## fes, Iron(III) enterobactin esterase in Escherichia coli

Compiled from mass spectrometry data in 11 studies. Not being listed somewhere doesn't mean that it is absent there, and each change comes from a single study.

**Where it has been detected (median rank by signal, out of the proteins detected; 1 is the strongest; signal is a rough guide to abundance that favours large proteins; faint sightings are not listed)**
* biofilm (Proteus mirabilis with Escherichia coli): rank 2300 of 5300 (1 study)
* biofilm (Proteus mirabilis with Escherichia coli with Enterococcus faecalis): rank 2700 of 5700 (1 study)

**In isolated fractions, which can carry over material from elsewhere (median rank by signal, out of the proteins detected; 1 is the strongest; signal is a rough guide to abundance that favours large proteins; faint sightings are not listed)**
* cultured cells, protein aggregates: rank 180 of 2400 (1 study)

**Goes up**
* fur deletion vs wild type, anaerobic growth — uropathogenic Escherichia coli CFT073 cells grown in MOPS glucose minimal medium — 1200× (n=3)
* fur ryhB double deletion vs wild type, anaerobic growth — uropathogenic Escherichia coli CFT073 cells grown in MOPS glucose minimal medium — 1700× (n=3)
* fur deletion vs wild type, anaerobic growth — Escherichia coli K-12 MG1655 cells grown in MOPS glucose minimal medium — 420× (n=3)
* fur ryhB double deletion vs wild type, anaerobic growth — Escherichia coli K-12 MG1655 cells grown in MOPS glucose minimal medium — 400× (n=3); this study has 2 more such comparisons
* early stationary phase vs exponential phase — Escherichia coli K-12 DH5α cells grown in M9LB medium — 1.9× (n=3)
* 2,2'-dipyridyl (iron chelation) vs no chelator, in tusA deletion — Escherichia coli BW25113 cells grown anaerobically in LB with nitrate — quantified only in ΔtusA + dipyridyl (n=3)
* tolC ybjP double deletion vs wild type, stationary phase — Escherichia coli BW25113 cells grown in Mueller Hinton broth, stationary phase — 1.9× (n=3)
* EPEC-0 infection (2 h) vs uninfected — human SNU-C5 colorectal cancer cells — 5.3× (n=2)
* EPEC-1 infection (2 h) vs uninfected — human SNU-C5 colorectal cancer cells — 24× (n=2)
* EPEC-2 infection (2 h) vs uninfected — human SNU-C5 colorectal cancer cells — 21× (n=2)
* EPEC-1 TirAA infection (2 h) vs uninfected — human SNU-C5 colorectal cancer cells — 30× (n=2)

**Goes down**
* editing-deficient IleRS vs wild-type IleRS, both with clpB deletion and valine added — Escherichia coli K-12 cells — quantified only in wt Val (n=4)
* editing-deficient IleRS vs wild-type IleRS, both with clpB deletion and norvaline added — Escherichia coli K-12 cells — quantified only in wt Nva (n=4)
* valine added vs no addition, editing-deficient IleRS with clpB deletion — Escherichia coli K-12 cells — quantified only in ed dclpB blank (n=4)
* norvaline added vs no addition, editing-deficient IleRS with clpB deletion — Escherichia coli K-12 cells — quantified only in ed dclpB blank (n=4); this study has 2 more such comparisons
* exponential phase vs lag phase — Escherichia coli K-12 DH5α cells grown in M9LB medium — 1.7× (n=3)
* nitroxoline-resistant mutant M7 vs wild type — Escherichia coli ATCC 25922 grown to early stationary phase in Mueller-Hinton broth — 2× (n=4)
* corramycin (0.125x MIC) vs DMSO — Escherichia coli ATCC 25922 cells grown in LB to early stationary phase — 6.6× (n=4)
* glucose plus casamino acids vs glucose only, argR deletion — Escherichia coli BW25113 cells grown in M9 minimal medium — quantified only in argR glucose (n=3)
* Resc4 expression vs natural metC expression — soluble fraction of E. coli delta metC cells grown in minimal medium to stationary phase — 2.2× (n=3)